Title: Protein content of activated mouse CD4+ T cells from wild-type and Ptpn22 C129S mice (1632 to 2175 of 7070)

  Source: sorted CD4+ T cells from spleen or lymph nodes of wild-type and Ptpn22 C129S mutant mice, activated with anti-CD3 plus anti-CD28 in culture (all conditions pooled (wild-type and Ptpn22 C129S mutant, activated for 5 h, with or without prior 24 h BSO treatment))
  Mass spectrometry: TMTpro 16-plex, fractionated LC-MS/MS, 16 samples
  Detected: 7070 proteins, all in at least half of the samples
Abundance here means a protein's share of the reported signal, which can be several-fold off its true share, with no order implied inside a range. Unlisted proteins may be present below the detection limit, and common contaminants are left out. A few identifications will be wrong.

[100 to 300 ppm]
Abcb7 (Iron-sulfur clusters transporter ABCB7, mitochondrial); Acaa1a/Acaa1b (3-ketoacyl-CoA thiolase A, peroxisomal); Acaca (Acetyl-CoA carboxylase 1); Acadsb (Short/branched chain specific acyl-CoA dehydrogenase, mitochondrial); Acap1 (Arf-GAP with coiled-coil, ANK repeat and PH domain-containing protein 1); Adam10 (Disintegrin and metalloproteinase domain-containing protein 10); Add1 (Alpha-adducin); Adnp (Activity-dependent neuroprotector homeobox protein); Adsl (Adenylosuccinate lyase); Ago1 (Protein argonaute-1); Aldh1b1 (Aldehyde dehydrogenase X, mitochondrial); Alyref (THO complex subunit 4); Ap2a2 (AP-2 complex subunit alpha-2); Ap2b1 (AP-2 complex subunit beta); Apool (MICOS complex subunit Mic27).
Araf (Serine/threonine-protein kinase A-Raf); Arfgap2 (ADP-ribosylation factor GTPase-activating protein 2); Arid4b (AT-rich interactive domain-containing protein 4B); Armc8 (Armadillo repeat-containing protein 8); Arrb2 (Beta-arrestin-2); Atf7ip (Activating transcription factor 7-interacting protein 1); Atm (Serine-protein kinase ATM); Atxn10 (Ataxin-10); Babam2 (BRISC and BRCA1-A complex member 2); Bak1 (Bcl-2 homologous antagonist/killer); Blvra (Biliverdin reductase A); Blvrb (Flavin reductase (NADPH)); Btaf1 (B-TFIID TATA-box binding protein associated factor 1); Cbl (E3 ubiquitin-protein ligase CBL); Cc2d1b (Coiled-coil and C2 domain-containing protein 1B).
Ccdc12 (Coiled-coil domain-containing protein 12); Ccdc93 (Coiled-coil domain-containing protein 93); Cd3e (T-cell surface glycoprotein CD3 epsilon chain); Cd44 (CD44 antigen); Chmp3 (Charged multivesicular body protein 3); Cndp2 (Cytosolic non-specific dipeptidase); Cops4 (COP9 signalosome complex subunit 4); Cpsf7 (Cleavage and polyadenylation specificity factor subunit 7); Cr1l (Complement component receptor 1-like protein); Crot (Peroxisomal carnitine O-octanoyltransferase); Cryl1 (Lambda-crystallin homolog); Csnk1a1 (Casein kinase I isoform alpha); Cstb (Cystatin-B); Dcaf7 (DDB1- and CUL4-associated factor 7); Dctn4 (Dynactin subunit 4).
Ddx41 (Probable ATP-dependent RNA helicase DDX41); Ddx47 (Probable ATP-dependent RNA helicase DDX47); Dglucy (D-glutamate cyclase, mitochondrial); Dhx36 (ATP-dependent DNA/RNA helicase DHX36); Dis3l2 (DIS3-like exonuclease 2); Dnaja3 (DnaJ homolog subfamily A member 3, mitochondrial); Dnajc2 (DnaJ homolog subfamily C member 2); Dpp9 (Dipeptidyl peptidase 9); Dr1 (Protein Dr1); Drg1 (Developmentally-regulated GTP-binding protein 1); Dsp (Desmoplakin); Efl1 (Elongation factor-like GTPase 1); Eif2a (Eukaryotic translation initiation factor 2A); Eif3h (Eukaryotic translation initiation factor 3 subunit H); Elmo2 (Engulfment and cell motility protein 2).
Eno3 (Beta-enolase); Ets1 (Protein C-ets-1); Exoc4 (Exocyst complex component 4); Fam32a (Protein FAM32A); Farsb (Phenylalanine--tRNA ligase beta subunit); Fdps (Farnesyl pyrophosphate synthase); Fryl (FRY like transcription coactivator); G3bp2 (Ras GTPase-activating protein-binding protein 2); Gatad2a (Transcriptional repressor p66 alpha); Glo1 (Lactoylglutathione lyase); Glod4 (Glyoxalase domain-containing protein 4); Gltp (Glycolipid transfer protein); Gm2a (Ganglioside GM2 activator); Gmfg (Glia maturation factor gamma); Golga3 (Golgin subfamily A member 3).
Grpel1 (GrpE protein homolog 1, mitochondrial); Gsk3b (Glycogen synthase kinase-3 beta); Gtf2b (Transcription initiation factor IIB); H2-Ab1 (H-2 class II histocompatibility antigen, A-D beta chain); H2ac21 (Histone H2A type 2-B); Hdac2 (Histone deacetylase 2); Hdhd5 (Haloacid dehalogenase-like hydrolase domain-containing 5); Hectd1 (E3 ubiquitin-protein ligase HECTD1); Hexa (Beta-hexosaminidase subunit alpha); Hibch (3-hydroxyisobutyryl-CoA hydrolase, mitochondrial); Hip1r (Huntingtin-interacting protein 1-related protein); Hmga1 (High mobility group protein HMG-I/HMG-Y); Hspa4l (Heat shock 70 kDa protein 4L); Idh1 (Isocitrate dehydrogenase [NADP] cytoplasmic); Ifi203 (Interferon-activable protein 203).
Ilk (Scaffold protein ILK); Ints1 (Integrator complex subunit 1); Ints3 (Integrator complex subunit 3); Ipo7 (Importin-7); Iws1 (Protein IWS1 homolog); Kat8 (Histone acetyltransferase KAT8); Kri1 (Protein KRI1 homolog); Larp1 (La-related protein 1); Lgals9 (Galectin-9); Limk2 (LIM domain kinase 2); Lipa (Lysosomal acid lipase/cholesteryl ester hydrolase); Lman2 (Vesicular integral-membrane protein VIP36); Lrrc8c (Volume-regulated anion channel subunit LRRC8C); Malt1 (Mucosa-associated lymphoid tissue lymphoma translocation protein 1 homolog); Map1s (Microtubule-associated protein 1S).
Mbd1 (Methyl-CpG-binding domain protein 1); Mbd3 (Methyl-CpG-binding domain protein 3); Mboat7 (Membrane-bound acylglycerophosphatidylinositol O-acyltransferase MBOAT7); Mbp (Myelin basic protein); Mccc1 (Methylcrotonoyl-CoA carboxylase subunit alpha, mitochondrial); Med12 (Mediator of RNA polymerase II transcription subunit 12); Mideas (Mitotic deacetylase associated SANT domain protein); Morc3 (MORC family CW-type zinc finger protein 3); Mrpl30 (Large ribosomal subunit protein uL30m); Mtdh (Protein LYRIC); Mtr (Methionine synthase); Myg1 (MYG1 exonuclease); Myo1f (Unconventional myosin-If); Napa (Alpha-soluble NSF attachment protein); Ndufa8 (NADH dehydrogenase [ubiquinone] 1 alpha subcomplex subunit 8).
Ndufc2 (NADH dehydrogenase [ubiquinone] 1 subunit C2); Ndufs6 (NADH dehydrogenase [ubiquinone] iron-sulfur protein 6, mitochondrial); Ngly1 (Peptide-N(4)-(N-acetyl-beta-glucosaminyl)asparagine amidase); Nifk (MKI67 FHA domain-interacting nucleolar phosphoprotein); Nipsnap1 (Protein NipSnap homolog 1); Noc2l (Nucleolar complex protein 2 homolog); Nod1 (Nucleotide-binding oligomerization domain-containing protein 1); Nol10 (Nucleolar protein 10); Nol6 (Nucleolar protein 6); Nr4a3 (Nuclear receptor subfamily 4 group A member 3); Nsd2 (Histone-lysine N-methyltransferase NSD2); Nt5dc1 (5'-nucleotidase domain-containing protein 1); Oard1 (ADP-ribose glycohydrolase OARD1); Ociad1 (OCIA domain-containing protein 1); Ogfr (Opioid growth factor receptor).
Pacs1 (Phosphofurin acidic cluster sorting protein 1); Pcf11 (Pre-mRNA cleavage complex 2 protein Pcf11); Pck2 (Phosphoenolpyruvate carboxykinase [GTP], mitochondrial); Pdcd10 (Programmed cell death protein 10); Pde12 (2',5'-phosphodiesterase 12); Pdlim5 (PDZ and LIM domain protein 5); Pdxk (Pyridoxal kinase); Pebp1 (Phosphatidylethanolamine-binding protein 1); Pgrmc1 (Membrane-associated progesterone receptor component 1); Phf2 (Lysine-specific demethylase PHF2); Phf6 (PHD finger protein 6); Plek (Pleckstrin); Plin3 (Perilipin-3); Pmm2 (Phosphomannomutase 2); Pmpca (Mitochondrial-processing peptidase subunit alpha).
Polr2c (DNA-directed RNA polymerase II subunit RPB3); Polr2h (DNA-directed RNA polymerases I, II, and III subunit RPABC3); Ppan (Suppressor of SWI4 1 homolog); Ppip5k2 (Inositol hexakisphosphate and diphosphoinositol-pentakisphosphate kinase 2); Ppp6c (Serine/threonine-protein phosphatase 6 catalytic subunit); Ppwd1 (Peptidylprolyl isomerase domain and WD repeat-containing protein 1); Prdx4 (Peroxiredoxin-4); Prdx5 (Peroxiredoxin-5, mitochondrial); Prkch (Protein kinase C eta type); Psmd14 (26S proteasome non-ATPase regulatory subunit 14); Pstpip1 (Proline-serine-threonine phosphatase-interacting protein 1); Pus10 (tRNA pseudouridine synthase Pus10); Q9D937 (Uncharacterized protein C11orf98 homolog); Rab2a (Ras-related protein Rab-2A); Rapgef6 (Rap guanine nucleotide exchange factor (GEF) 6).
Rasgrp2 (RAS guanyl-releasing protein 2); Rbbp4 (Histone-binding protein RBBP4); Rbbp5 (Retinoblastoma-binding protein 5); Rbm4b (RNA-binding protein 4B); Rcc1 (Regulator of chromosome condensation); Rela (Transcription factor p65); Rif1 (Telomere-associated protein RIF1); Riok1 (Serine/threonine-protein kinase RIO1); Rnf130 (E3 ubiquitin-protein ligase RNF130); Rnps1 (RNA-binding protein with serine-rich domain 1); Rpl35 (Large ribosomal subunit protein uL29); Rpl7l1 (Large ribosomal subunit protein uL30-like 1); Rprd1b (Regulation of nuclear pre-mRNA domain-containing protein 1B); Rps6kb1 (Ribosomal protein S6 kinase beta-1); Rras2 (Ras-related protein R-Ras2).
Rrm1 (Ribonucleoside-diphosphate reductase large subunit); Runx1 (Runt-related transcription factor 1); Sacs (Sacsin); Scaf11 (SR-related CTD-associated factor 11); Sec13 (Protein SEC13 homolog); Sec24b (SEC24 homolog B, COPII coat complex component); Sema4d (Semaphorin-4D); Serpinb9 (Leukocyte elastase inhibitor); Sf3a3 (Splicing factor 3A subunit 3); Sfxn3 (Sideroflexin-3); Sipa1 (Signal-induced proliferation-associated protein 1); Slc12a7 (Solute carrier family 12 member 7); Slc25a1 (Tricarboxylate transport protein, mitochondrial); Slc25a4 (ADP/ATP translocase 1); Smap2 (Stromal membrane-associated protein 2).
Snapc4 (snRNA-activating protein complex subunit 4); Spn (Leukosialin); Srek1ip1 (Protein SREK1IP1); Srm (Spermidine synthase); Stat6 (Signal transducer and transcription activator 6); Sumo2 (Small ubiquitin-related modifier 2); Svil (Supervillin); Taf15 (TAF15 RNA polymerase II, TATA box binding protein (TBP)-associated factor); Taf4 (TATA-box binding protein associated factor 4); Tax1bp1 (Tax1-binding protein 1 homolog); Tbcb (Tubulin-folding cofactor B); Terf2 (Telomeric repeat-binding factor 2); Themis (Protein THEMIS); Thoc5 (THO complex subunit 5 homolog); Tle3 (Transducin-like enhancer protein 3).
Tm9sf3 (Transmembrane 9 superfamily member 3); Tm9sf4 (Transmembrane 9 superfamily member 4); Tma7 (Translation machinery-associated protein 7); Tnpo3 (Transportin-3); Tomm40 (Mitochondrial import receptor subunit TOM40 homolog); Tpd52l2 (Tumor protein D54); Tra2a (Transformer-2 protein homolog alpha); Trmt6 (tRNA (adenine(58)-N(1))-methyltransferase non-catalytic subunit TRM6); Tubgcp3 (Gamma-tubulin complex component 3); Tulp3 (Tubby-related protein 3); Uba3 (NEDD8-activating enzyme E1 catalytic subunit); Ufl1 (E3 UFM1-protein ligase 1); Usp47 (Ubiquitin carboxyl-terminal hydrolase 47); Utp18 (U3 small nucleolar RNA-associated protein 18 homolog); Utp4 (U3 small nucleolar RNA-associated protein 4 homolog).
Utp6 (U3 small nucleolar RNA-associated protein 6 homolog); Virma (Protein virilizer homolog); Vps13a (Intermembrane lipid transfer protein VPS13A); Vps36 (Vacuolar protein-sorting-associated protein 36); Was (Actin nucleation-promoting factor WAS); Washc4 (WASH complex subunit 4); Wdr46 (WD repeat-containing protein 46); Wdr75 (WD repeat-containing protein 75); Wnk1 (Serine/threonine-protein kinase WNK1); Xpo5 (Exportin-5); Xrcc1 (DNA repair protein XRCC1); Ythdc1 (YTH domain-containing protein 1); Zc3h14 (Zinc finger CCCH domain-containing protein 14); Zc3h15 (Zinc finger CCCH domain-containing protein 15); Zc3h4 (Zinc finger CCCH domain-containing protein 4).

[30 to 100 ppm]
Abcb1a (ATP-dependent translocase ABCB1); Abhd12 (Lysophosphatidylserine lipase ABHD12); Abr (Active breakpoint cluster region-related protein); Acad8 (Isobutyryl-CoA dehydrogenase, mitochondrial); Acap2 (Arf-GAP with coiled-coil, ANK repeat and PH domain-containing protein 2); Acp1 (Low molecular weight phosphotyrosine protein phosphatase); Acsl1 (Long-chain-fatty-acid--CoA ligase 1); Ado (2-aminoethanethiol dioxygenase); Adss2 (Adenylosuccinate synthetase isozyme 2); Agap2 (Arf-GAP with GTPase, ANK repeat and PH domain-containing protein 2); Agk (Acylglycerol kinase, mitochondrial); Agpat3 (1-acyl-sn-glycerol-3-phosphate acyltransferase gamma); Ahcyl1 (S-adenosylhomocysteine hydrolase-like protein 1); Akr1c13 (Aldo-keto reductase family 1 member C13); Akt1 (RAC-alpha serine/threonine-protein kinase).
Appl1 (DCC-interacting protein 13-alpha); Arap1 (Arf-GAP with Rho-GAP domain, ANK repeat and PH domain-containing protein 1); Arhgap17 (Rho GTPase-activating protein 17); Arid2 (AT-rich interactive domain-containing protein 2); Arl6ip5 (PRA1 family protein 3); Arsb (Arylsulfatase B); Atp1b3 (Sodium/potassium-transporting ATPase subunit beta-3); Atp5f1e (ATP synthase F(1) complex subunit epsilon, mitochondrial); Atp6v1c1 (V-type proton ATPase subunit C 1); Aup1 (Lipid droplet-regulating VLDL assembly factor AUP1); Bphl (Serine hydrolase BPHL); Brd9 (Bromodomain-containing protein 9); Bud31 (Protein BUD31 homolog); Cab39 (Calcium-binding protein 39); Capg (Macrophage-capping protein).
Capn2 (Calpain-2 catalytic subunit); Ccdc47 (PAT complex subunit CCDC47); Cd48 (CD48 antigen); Cd74 (H-2 class II histocompatibility antigen gamma chain); Cdc23 (Cell division cycle protein 23 homolog); Cdk12 (Cyclin-dependent kinase 12); Cenpc (Centromere protein C); Cep120 (Centrosomal protein of 120 kDa); Cep250 (Centrosome-associated protein CEP250); Champ1 (Chromosome alignment-maintaining phosphoprotein 1); Chmp2b (Charged multivesicular body protein 2b); Clpp (ATP-dependent Clp protease proteolytic subunit, mitochondrial); Clta (Clathrin light chain A); Col6a1 (Collagen alpha-1(VI) chain); Col6a3 (Collagen alpha-3(VI) chain).
Crkl (Crk-like protein); Csnk2a2 (Casein kinase II subunit alpha'); Ctdspl2 (CTD small phosphatase-like protein 2); Ctsa (Lysosomal protective protein); Ctsb (Cathepsin B); Ctsf (Cathepsin F); Ctsz (Cathepsin Z); Cul2 (Cullin-2); Cybb (NADPH oxidase 2); Dap3 (Small ribosomal subunit protein mS29); Dbr1 (Lariat debranching enzyme); Dcaf13 (DDB1- and CUL4-associated factor 13); Ddx51 (ATP-dependent RNA helicase DDX51); Ddx52 (Probable ATP-dependent RNA helicase DDX52); Dennd2d (DENN domain-containing protein 2D).
Dgkz (Diacylglycerol kinase zeta); Dhrs4 (Dehydrogenase/reductase SDR family member 4); Dhx37 (DEAH (Asp-Glu-Ala-His) box polypeptide 37); Diablo (Diablo IAP-binding mitochondrial protein); Dimt1 (Dimethyladenosine transferase); Dmap1 (DNA methyltransferase 1-associated protein 1); Dnajb11 (DnaJ homolog subfamily B member 11); Dynll2 (Dynein light chain 2, cytoplasmic); Edf1 (Endothelial differentiation-related factor 1); Eef1b (Elongation factor 1-beta); Eif3m (Eukaryotic translation initiation factor 3 subunit M); Emc7 (Endoplasmic reticulum membrane protein complex subunit 7); Emg1 (Ribosomal RNA small subunit methyltransferase NEP1); Eml3 (Echinoderm microtubule-associated protein-like 3); Eps15 (Epidermal growth factor receptor substrate 15).
Ercc6l (DNA excision repair protein ERCC-6-like); Ergic3 (Endoplasmic reticulum-Golgi intermediate compartment protein 3); Erlin2 (Erlin-2); Exoc2 (Exocyst complex component 2); Exoc3 (Exocyst complex component 3); Exosc2 (Exosome complex component RRP4); Fech (Ferrochelatase, mitochondrial); Flot1 (Flotillin-1); Fscn1 (Fascin); Gabpb1 (GA-binding protein subunit beta-1); Gapvd1 (GTPase-activating protein and VPS9 domain-containing protein 1); Gbf1 (Golgi-specific brefeldin A-resistance guanine nucleotide exchange factor 1); Gfm2 (Ribosome-releasing factor 2, mitochondrial); Ggt5 (Glutathione hydrolase 5 proenzyme); Gle1 (mRNA export factor GLE1).
Gnai3 (Guanine nucleotide-binding protein G(i) subunit alpha-3); Gnpda1 (Glucosamine-6-phosphate deaminase 1); Golga2 (Golgin subfamily A member 2); Gorasp2 (Golgi reassembly-stacking protein 2); Gosr2 (Golgi SNAP receptor complex member 2); Gpatch8 (G patch domain-containing protein 8); Gpkow (G-patch domain and KOW motifs-containing protein); Gps1 (COP9 signalosome complex subunit 1); Gripap1 (GRIP1-associated protein 1); Gtf3c4 (General transcription factor 3C polypeptide 4); Gtf3c5 (General transcription factor 3C polypeptide 5); Hars2 (Histidine--tRNA ligase, mitochondrial); Hgs (Hepatocyte growth factor-regulated tyrosine kinase substrate); Hltf (Helicase-like transcription factor); Hsd17b11 (Estradiol 17-beta-dehydrogenase 11).
Hsd17b12 (Very-long-chain 3-oxoacyl-CoA reductase); Icam1 (Intercellular adhesion molecule 1); Ifi35 (Interferon-induced 35 kDa protein homolog); Igbp1 (Immunoglobulin-binding protein 1); Impdh1 (Inosine-5'-monophosphate dehydrogenase 1); Inpp1 (Inositol polyphosphate 1-phosphatase); Ints4 (Integrator complex subunit 4); Ints6 (Integrator complex subunit 6); Ipo9 (Importin-9); Irf4 (Interferon regulatory factor 4); Isoc1 (Isochorismatase domain-containing protein 1); Isyna1 (Inositol-3-phosphate synthase 1); Itga4 (Integrin alpha-4); Itgb7 (Integrin beta-7); Kdm1a (Lysine-specific histone demethylase 1A).
Kdm3b (Lysine-specific demethylase 3B); Kif21b (Kinesin-like protein KIF21B); Klc1 (Kinesin light chain 1); Kpna1 (Importin subunit alpha-5); Ktn1 (Kinectin); Las1l (Ribosomal biogenesis protein LAS1L); Lemd2 (LEM domain-containing protein 2); Lemd3 (Inner nuclear membrane protein Man1); Leo1 (RNA polymerase-associated protein LEO1); Lims1 (LIM and senescent cell antigen-like-containing domain protein 1); Ly75 (Lymphocyte antigen 75); Lzic (Protein LZIC); Man2c1 (Alpha-mannosidase 2C1); Manf (Mesencephalic astrocyte-derived neurotrophic factor); Map2k2 (Dual specificity mitogen-activated protein kinase kinase 2).
Mcm3ap (Germinal-center associated nuclear protein); Mcm7 (DNA replication licensing factor MCM7); Mcmbp (Mini-chromosome maintenance complex-binding protein); Mcts1 (Malignant T-cell-amplified sequence 1); Men1 (Menin); Mepce (7SK snRNA methylphosphate capping enzyme); Mink1 (Misshapen-like kinase 1); Mms19 (MMS19 nucleotide excision repair protein homolog); Mmut (Methylmalonyl-CoA mutase, mitochondrial); Mphosph10 (U3 small nucleolar ribonucleoprotein protein MPP10); Mpo (Myeloperoxidase); Mpst (3-mercaptopyruvate sulfurtransferase); Mrc1 (Macrophage mannose receptor 1); Mrpl39 (Large ribosomal subunit protein mL39); Mrpl9 (Large ribosomal subunit protein bL9m).
Mrps28 (Small ribosomal subunit protein bS1m); Mtor (Serine/threonine-protein kinase mTOR); Mtpap (Poly(A) RNA polymerase, mitochondrial); Myh10 (Myosin-10); Naa50 (N-alpha-acetyltransferase 50); Naga (Alpha-N-acetylgalactosaminidase); Nck1 (SH2/SH3 adapter protein Nck1); Ncoa2 (Nuclear receptor coactivator 2); Ncoa5 (Nuclear receptor coactivator 5); Ndufa5 (NADH dehydrogenase [ubiquinone] 1 alpha subcomplex subunit 5); Nfatc1 (Nuclear factor of activated T-cells, cytoplasmic 1); Ngp (Neutrophilic granule protein); Nhp2 (H/ACA ribonucleoprotein complex subunit 2); Nit1 (Deaminated glutathione amidase); Nmral1 (NmrA-like family domain-containing protein 1).
Nol11 (Nucleolar protein 11); Nol8 (Nucleolar protein 8); Nol9 (Polynucleotide 5'-hydroxyl-kinase NOL9); Nop16 (Nucleolar protein 16); Nrdc (Nardilysin); Nsmce3 (Non-structural maintenance of chromosomes element 3 homolog); Nsrp1 (Nuclear speckle splicing regulatory protein 1); Nup58 (Nucleoporin p58/p45); Nup62 (Nuclear pore glycoprotein p62); Nvl (Nuclear valosin-containing protein-like); Oat (Ornithine aminotransferase, mitochondrial); Odf2 (Outer dense fiber protein 2); Osbpl9 (Oxysterol-binding protein-related protein 9); Parp9 (Protein mono-ADP-ribosyltransferase PARP9); Pcm1 (Pericentriolar material 1 protein).
Pfdn6 (Prefoldin subunit 6); Pgam5 (Serine/threonine-protein phosphatase PGAM5, mitochondrial); Pgrmc2 (Membrane-associated progesterone receptor component 2); Phf14 (PHD finger protein 14); Pi4ka (Phosphatidylinositol 4-kinase alpha); Picalm (Phosphatidylinositol-binding clathrin assembly protein); Pithd1 (PITH domain-containing protein 1); Plekha2 (Pleckstrin homology domain-containing family A member 2); Plgrkt (Plasminogen receptor (KT)); Plpbp (Pyridoxal phosphate homeostasis protein); Pola1 (DNA polymerase alpha catalytic subunit); Polr1b (DNA-directed RNA polymerase I subunit RPA2); Polr2g (DNA-directed RNA polymerase II subunit RPB7); Ppie (Peptidyl-prolyl cis-trans isomerase E); Ppil4 (Peptidyl-prolyl cis-trans isomerase-like 4).
Ppm1a (Protein phosphatase 1A); Ppp1r21 (Protein phosphatase 1 regulatory subunit 21); Ppp1r7 (Protein phosphatase 1 regulatory subunit 7); Ppp1r8 (Nuclear inhibitor of protein phosphatase 1); Ppp2r5a (Serine/threonine-protein phosphatase 2A 56 kDa regulatory subunit alpha isoform); Ppp4r2 (Serine/threonine-protein phosphatase 4 regulatory subunit 2); Ppp5c (Serine/threonine-protein phosphatase 5); Prkdc (DNA-dependent protein kinase catalytic subunit); Prrc2a (Protein PRRC2A); Psat1 (Phosphoserine aminotransferase); Psmb4 (Proteasome subunit beta type-4); Ptges2 (Prostaglandin E synthase 2); Pum2 (Pumilio homolog 2); Pus1 (Pseudouridylate synthase 1 homolog); Pwp2 (Periodic tryptophan protein 2 homolog).
Pycr3 (Pyrroline-5-carboxylate reductase 3); Qrich1 (Transcriptional regulator QRICH1); Rab27a (Ras-related protein Rab-27A); Rab3gap2 (Rab3 GTPase-activating protein non-catalytic subunit); Rabep1 (Rab GTPase-binding effector protein 1); Rala (Ras-related protein Ral-A); Rassf2 (Ras association domain-containing protein 2); Rcn2 (Reticulocalbin-2); Rcor1 (REST corepressor 1); Reps1 (RalBP1-associated Eps domain-containing protein 1); Rfc1 (Replication factor C subunit 1); Rfc3 (Replication factor C subunit 3); Rfx1 (MHC class II regulatory factor RFX1); Rgs10 (Regulator of G-protein signaling 10); Rgs14 (Regulator of G-protein signaling 14).
Rgs3 (Regulator of G-protein signaling 3); Rhot1 (Mitochondrial Rho GTPase 1); Rnpep (Aminopeptidase B); Rp2 (Protein XRP2); Rpa2 (Replication protein A 32 kDa subunit); Rpl12 (Large ribosomal subunit protein uL11); Rpl22 (Large ribosomal subunit protein eL22); Rpp40 (Ribonuclease P protein subunit p40); Rps28 (Small ribosomal subunit protein eS28); Rps6ka4 (Ribosomal protein S6 kinase alpha-4); Rsbn1 (Lysine-specific demethylase 9); Runx3 (Runt-related transcription factor 3); Sbf1 (Myotubularin-related protein 5); Sbno1 (Protein strawberry notch homolog 1); Scaf4 (SR-related and CTD-associated factor 4).
Scfd1 (Sec1 family domain-containing protein 1); Sdad1 (Protein SDA1 homolog); Sde2 (Splicing regulator SDE2); Sec22b (Vesicle-trafficking protein SEC22b); Setd1a (Histone-lysine N-methyltransferase SETD1A); Shmt1 (Serine hydroxymethyltransferase, cytosolic); Sigirr (Single Ig IL-1-related receptor); Skic3 (Superkiller complex protein 3); Skp1 (S-phase kinase-associated protein 1); Slc4a1ap (Solute carrier family 4 (anion exchanger), member 1, adaptor protein); Smad3 (Mothers against decapentaplegic homolog 3); Snrpc (U1 small nuclear ribonucleoprotein C); Sp140 (Sp140 nuclear body protein); Spag7 (Sperm-associated antigen 7); Spryd4 (SPRY domain-containing protein 4).
Srp9 (Signal recognition particle 9 kDa protein); Ssbp1 (Single-stranded DNA-binding protein, mitochondrial); Stat4 (Signal transducer and activator of transcription 4); Stk26 (Serine/threonine-protein kinase 26); Strip1 (Striatin-interacting protein 1); Suox (Sulfite oxidase, mitochondrial); Supv3l1 (ATP-dependent RNA helicase SUPV3L1, mitochondrial); Suz12 (Polycomb protein Suz12); Syk (Tyrosine-protein kinase SYK); Taf6 (Transcription initiation factor TFIID subunit 6); Tapbpl (Tapasin-related protein); Tbl1xr1 (F-box-like/WD repeat-containing protein TBL1XR1); Tfg (TFG protein); Tm9sf2 (Transmembrane 9 superfamily member 2); Tmem209 (Transmembrane protein 209).
Tnks1bp1 (182 kDa tankyrase-1-binding protein); Trbc1 (T-cell receptor beta-1 chain C region); Trir (Telomerase RNA component interacting RNase); Trmt10c (tRNA methyltransferase 10 homolog C); Tubgcp2 (Gamma-tubulin complex component 2); Tut4 (Terminal uridylyltransferase 4); Txndc5 (Thioredoxin domain-containing protein 5); Txnrd1 (Thioredoxin reductase 1, cytoplasmic); Ube2l3 (Ubiquitin-conjugating enzyme E2 L3); Ublcp1 (Ubiquitin-like domain-containing CTD phosphatase 1); Ubr2 (E3 ubiquitin-protein ligase UBR2); Ubxn7 (UBX domain-containing protein 7); Uqcrq (Cytochrome b-c1 complex subunit 8); Urb1 (Nucleolar pre-ribosomal-associated protein 1); Use1 (Vesicle transport protein USE1).
Usp3 (Ubiquitin carboxyl-terminal hydrolase 3); Usp39 (Ubiquitin carboxyl-terminal hydrolase 39); Utp11 (Probable U3 small nucleolar RNA-associated protein 11); Washc2 (WASH complex subunit 2); Wdfy4 (WD repeat- and FYVE domain-containing protein 4); Wdr3 (WD repeat-containing protein 3); Wdr33 (pre-mRNA 3' end processing protein WDR33); Wdr44 (WD repeat-containing protein 44); Wdr76 (WD repeat-containing protein 76); Xpnpep1 (Xaa-Pro aminopeptidase 1); Ywhab (14-3-3 protein beta/alpha); Zfp36l1 (mRNA decay activator protein ZFP36L1); Zfp871 (Zinc finger protein 871); Zmym2 (Zinc finger MYM-type protein 2); Zmynd11 (Zinc finger MYND domain-containing protein 11).
Znf148 (Zinc finger protein 148); Znf326 (DBIRD complex subunit ZNF326); Znf865 (Zinc finger protein 865); Zzef1 (Zinc finger ZZ-type and EF-hand domain-containing protein 1).